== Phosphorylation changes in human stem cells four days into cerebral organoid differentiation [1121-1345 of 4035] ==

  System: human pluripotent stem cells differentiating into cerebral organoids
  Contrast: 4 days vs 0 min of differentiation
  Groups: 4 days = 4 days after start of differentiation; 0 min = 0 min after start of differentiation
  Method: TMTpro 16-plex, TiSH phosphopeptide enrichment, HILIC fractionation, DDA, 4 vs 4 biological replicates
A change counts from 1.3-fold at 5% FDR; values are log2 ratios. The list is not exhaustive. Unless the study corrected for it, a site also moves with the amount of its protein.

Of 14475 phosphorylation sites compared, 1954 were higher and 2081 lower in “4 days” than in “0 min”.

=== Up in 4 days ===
  SHROOM3 S1242 [Q8TF72]; +1.0
  TAF11 S7 [Q15544]; +1.0
  MAP1B S992 [P46821]; +1.0
  LUZP1 S570 [Q86V48]; +1.0
  PCDHGA2 T903 [Q9Y5H1]; +1.0
  TLN2 T1843 [Q9Y4G6]; +1.0
  FIGN T400 [Q5HY92]; +1.0
  HP1BP3 T51 [Q5SSJ5]; +1.0
  ZKSCAN8 S177 [Q15776]; +1.0
  CTNND2 S1060 [Q9UQB3]; +1.0
  MAP1B S2072 [P46821]; +1.0
  TTC28 S2108 [Q96AY4]; +1.0
  ZEB2 S703 [O60315]; +1.0
  ZNF740 S44 [Q8NDX6]; +1.0
  PLEKHG3 S617 [A1L390]; +1.0
  HDAC9 S451 [Q9UKV0]; +1.0
  HTATSF1 S714 [O43719]; +1.0
  FAM131B S47 [Q86XD5]; +1.0
  ARVCF S916 [O00192]; +1.0
  CHAMP1 S308 [Q96JM3]; +1.0
  SIPA1 S55 [Q96FS4]; +1.0
  PDS5B S1361 [Q9NTI5]; +1.0
  FYTTD1 S23 [Q96QD9]; +1.0
  ATP2B1 S1182 [P20020]; +0.9
  HMBS S15 [P08397]; +0.9
  SMG6 S870 [Q86US8]; +0.9
  LARP7 S298 [Q4G0J3]; +0.9
  ZNF148 T305 [Q9UQR1]; +0.9
  PHF2 S681 [O75151]; +0.9
  TMEM169 S15 [Q96HH4]; +0.9
  CAMSAP2 S1268 [Q08AD1]; +0.9
  TCEAL3 S121 [Q969E4]; +0.9
  PDS5B T1223 [Q9NTI5]; +0.9
  REPS1 S274 [Q96D71]; +0.9
  HNRNPUL2 S228 [Q1KMD3]; +0.9
  FOXK2 S252 [Q01167]; +0.9
  EIF4G1 T1211 [Q04637]; +0.9
  ATF2 S136 [P15336]; +0.9
  PDCD4 S457 [Q53EL6]; +0.9
  ANP32A T15 [P39687]; +0.9
  LMNB1 S375 [P20700]; +0.9
  MYO9B S1354 [Q13459]; +0.9
  EXOC2 S432 [Q96KP1]; +0.9
  ARHGEF2 S121 [Q92974]; +0.9
  ZNF148 S665 [Q9UQR1]; +0.9
  PAK2 S20 [Q13177]; +0.9
  ABR S72 [Q12979]; +0.9
  SPEN S2159 [Q96T58]; +0.9
  RBM12B S562 [Q8IXT5]; +0.9
  PSD3 S562 [Q9NYI0]; +0.9
  CHD4 T1540 [Q14839]; +0.9
  NCOR1 S1234 [O75376]; +0.9
  CUL4A S10 [Q13619]; +0.9
  TANC1 S1564 [Q9C0D5]; +0.9
  ARHGEF11 S635 [O15085]; +0.9
  MAP1B T972 [P46821]; +0.9
  ZBTB10 S647 [Q96DT7]; +0.9
  AKAP8L S552 [Q9ULX6]; +0.9
  DENND2A S365 [Q9ULE3]; +0.9
  FCHO2 S394 [Q0JRZ9]; +0.9
  BRD7 S621 [Q9NPI1]; +0.9
  MARK1 S414 [Q9P0L2]; +0.9
  SH3PXD2B S499 [A1X283]; +0.9
  ENAH T502 [Q8N8S7]; +0.9
  DLG5 S1666 [Q8TDM6]; +0.9
  TTC28 S2104 [Q96AY4]; +0.9
  SEC62 S117 [Q99442]; +0.9
  ZNF521 T390 [Q96K83]; +0.9
  TP53BP1 S294 [Q12888]; +0.9
  TMEM184B S388 [Q9Y519]; +0.9
  CBARP S621 [Q8N350]; +0.9
  CTNNB1 T551 [P35222]; +0.9
  MAP2K6 T28 [P52564]; +0.9
  AKAP8L S326 [Q9ULX6]; +0.9
  PRKD1 S205 [Q15139]; +0.9
  NAV1 S452 [Q8NEY1]; +0.9
  BNIP3 T111 [F6RP06]; +0.9
  MAP1B T1788 [P46821]; +0.9
  MATR3 T741 [P43243]; +0.9
  SMARCC2 S813 [Q8TAQ2]; +0.9
  NOL4L S130 [Q96MY1]; +0.9
  VGLL4 S262 [Q14135]; +0.9
  MDC1 T1280 [Q14676]; +0.9
  NMT2 S38 [O60551]; +0.9
  DPF2 T248 [Q92785]; +0.9
  FYTTD1 S15 [Q96QD9]; +0.9
  PELP1 S1043 [Q8IZL8]; +0.9
  PCM1 S65 [Q15154]; +0.9
  GAP43 S151 [P17677]; +0.9
  CHAMP1 S284 [Q96JM3]; +0.9
  RBM10 S115 [P98175-5]; +0.9
  ATF3 T162 [P18847]; +0.9
  SYMPK T1257 [Q92797]; +0.9
  SYNE2 S6361 [Q8WXH0]; +0.9
  CHAMP1 S445 [Q96JM3]; +0.9
  EXOSC7 S177 [Q15024]; +0.9
  PALS1 S84 [Q8N3R9]; +0.9
  IRS4 S1231 [O14654]; +0.9
  EPB41 S149 [P11171]; +0.9
  SSBP2 S321 [P81877]; +0.9
  PUM1 S709 [Q14671]; +0.9
  NOVA1 S154 [P51513]; +0.9
  CPSF7 S46 [Q8N684]; +0.9
  CCAR2 S569 [Q8N163]; +0.9
  MAPKAP1 S510 [Q9BPZ7]; +0.9
  MAP1B T1503 [P46821]; +0.9
  MYCBP2 S2869 [O75592]; +0.9
  TDRD7 S859 [Q8NHU6]; +0.9
  PDCD4 S94 [Q53EL6]; +0.9
  CENPC S538 [Q03188]; +0.9
  VCAN S1349 [P13611]; +0.9
  PHLDB1 S430 [Q86UU1]; +0.9
  SRGAP2 S424 [O75044]; +0.9

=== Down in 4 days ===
  NOP56 S554 [O00567]; -1.0
  NOLC1 S643 [Q14978]; -1.0
  MAGI1 T1365 [Q96QZ7]; -1.0
  PPP1R13B S710 [Q96KQ4]; -1.0
  DIAPH3 S1093 [Q9NSV4]; -1.0
  CCDC66 S797 [A2RUB6]; -1.0
  HNRNPUL1 T209 [Q9BUJ2]; -1.0
  NUMB S438 [P49757]; -1.0
  ARHGEF5 S1126 [Q12774]; -0.9
  ZNF106 T640 [Q9H2Y7]; -0.9
  NUP133 S50 [Q8WUM0]; -0.9
  CLK1 S36 [P49759]; -0.9
  DDX21 S89 [Q9NR30]; -0.9
  RRP1 T412 [P56182]; -0.9
  SLC35F2 S371 [Q8IXU6]; -0.9
  EFHD2 S11 [Q96C19]; -0.9
  MCM4 T110 [P33991]; -0.9
  RRBP1 T275 [Q9P2E9]; -0.9
  MIS18BP1 T149 [Q6P0N0]; -0.9
  RAB3IL1 S179 [Q8TBN0]; -0.9
  FAM83B S729 [Q5T0W9]; -0.9
  HN1L S132 [A6NGP5]; -0.9
  CARD11 S925 [Q9BXL7]; -0.9
  WDR43 S431 [Q15061]; -0.9
  BCL9L S991 [Q86UU0]; -0.9
  CARMIL1 S1094 [Q5VZK9]; -0.9
  WNK2 S1740 [F8W9F9]; -0.9
  AFDN T1458 [P55196]; -0.9
  JARID2 S455 [Q92833]; -0.9
  MASTL T519 [Q96GX5]; -0.9
  KCTD10 S28 [Q9H3F6]; -0.9
  TNK1 S502 [Q13470]; -0.9
  FASN S207 [P49327]; -0.9
  SHB Y246 [Q15464]; -0.9
  TJP2 S961 [Q9UDY2]; -0.9
  SRSF10 S156 [O75494]; -0.9
  RSL1D1 T340 [O76021]; -0.9
  KIF20B S1573 [Q96Q89]; -0.9
  BAIAP2L1 T334 [Q9UHR4]; -0.9
  CGN T34 [Q9P2M7]; -0.9
  RALGPS2 S422 [Q86X27]; -0.9
  MAP4 S696 [P27816]; -0.9
  CARMIL1 S1151 [Q5VZK9]; -0.9
  FTSJ3 Y587 [Q8IY81]; -0.9
  VRK3 S129 [Q8IV63]; -0.9
  NAV2 S1257 [A0A0A0MTL4]; -0.9
  C6orf132 S969 [Q5T0Z8]; -0.9
  RAI14 S317 [Q9P0K7]; -0.9
  RIF1 S2234 [Q5UIP0]; -0.9
  KIF1A S1528 [Q12756]; -0.9
  CD2AP S514 [Q9Y5K6]; -0.9
  NOC2L S49 [Q9Y3T9]; -0.9
  PRICKLE1 S379 [Q96MT3]; -0.9
  NUP35 T106 [Q8NFH5]; -0.9
  CEBPZ S154 [Q03701]; -0.9
  ANLN S642 [Q9NQW6]; -0.9
  SHB S362 [Q15464]; -0.9
  MARK1 S403 [Q9P0L2]; -0.9
  TCEB3 T371 [A0A024RAC6]; -0.9
  MCC S294 [P23508]; -0.9
  TNIK S680 [Q9UKE5]; -0.9
  ILF3 S382 [Q12906]; -0.9
  TJP2 S415 [Q9UDY2]; -0.9
  MTCL1 S196 [Q9Y4B5]; -0.9
  RBM6 S263 [P78332]; -0.9
  PPP1R13L S158 [Q8WUF5]; -0.9
  ZMYND8 S523 [Q9ULU4]; -0.9
  SORBS1 T349 [Q9BX66]; -0.9
  NOP2 S732 [P46087]; -0.9
  NIFK T223 [Q9BYG3]; -0.9
  TRIP10 S482 [Q15642]; -0.9
  CARMIL1 S1288 [Q5VZK9]; -0.9
  SIRT1 S569 [Q96EB6]; -0.9
  SEMA6A S896 [Q9H2E6]; -0.9
  LENG8 S427 [Q96PV6]; -0.9
  MYCN S62 [P04198]; -0.9
  MYC S77 [P01106]; -0.9
  PPP1R13L S395 [Q8WUF5]; -0.9
  XKR8 S391 [Q9H6D3]; -0.9
  KIF23 S814 [Q02241]; -0.9
  CNKSR2 S467 [Q8WXI2]; -0.9
  CBLB S614 [Q13191]; -0.9
  L1TD1 T603 [Q5T7N2]; -0.9
  CARMIL1 S1254 [Q5VZK9]; -0.9
  NOP58 S514 [Q9Y2X3]; -0.9
  TJP2 S170 [Q9UDY2]; -0.9
  CD80 T4 and/or T9 [P33681]; -0.9
  NOP58 S483 [Q9Y2X3]; -0.9
  RBPMS S14 [Q93062]; -0.9
  TMBIM1 S83 [Q969X1]; -0.9
  TP53BP1 S1656 [Q12888]; -0.9
  HID1 S653 [Q8IV36]; -0.9
  DYNC1LI2 S407 [O43237]; -0.9
  BSG S367 [P35613]; -0.9
  GTF2F1 T389 [P35269]; -0.9
  SLC7A3 S618 [Q8WY07]; -0.9
  EHBP1 S751 [Q8NDI1]; -0.9
  SHANK2 S110 [H7C1X5]; -0.9
  LMO7 S1593 [Q8WWI1]; -0.9
  MTCL1 S778 [Q9Y4B5]; -0.9
  PARD3 S840 [Q8TEW0]; -0.9
  SRP72 T571 [O76094]; -0.9
  ARHGEF6 S225 [Q15052]; -0.9
  GAL S116 [P22466]; -0.9
  MIS18BP1 T653 [Q6P0N0]; -0.9
  TMF1 S112 [P82094]; -0.9
  L1RE1 S18 [Q9UN81]; -0.9
  FIP1L1 T258 [Q6UN15]; -0.9
  DSG2 S703 [Q14126]; -0.9
  ANK2 S1976 [Q01484]; -0.9
  CDC25A S298 [P30304]; -0.9
  MAP7 S183 [Q14244]; -0.9